## Equus caballus YKT6, YKT6 v-SNARE homolog

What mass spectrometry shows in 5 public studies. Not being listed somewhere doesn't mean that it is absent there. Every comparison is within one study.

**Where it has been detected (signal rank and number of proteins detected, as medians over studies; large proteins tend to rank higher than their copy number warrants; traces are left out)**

• right ventricle  no. 1500 of 4600 (1 study)
• left ventricle  no. 1500 of 4500 (1 study)
• right atrium  no. 1700 of 4800 (1 study)
• deep digital flexor tendon  no. 1600 of 3900 (1 study)
• superficial digital flexor tendon  no. 1700 of 4600 (1 study)
• common digital extensor tendon  no. 1600 of 3800 (1 study)
• left atrium  no. 1700 of 4500 (1 study)
• articular cartilage  no. 1500 of 3000 (1 study)
• endometrium  no. 1300 of 2000 (1 study)
• myofibroblasts  no. 2000 of 3200 (1 study)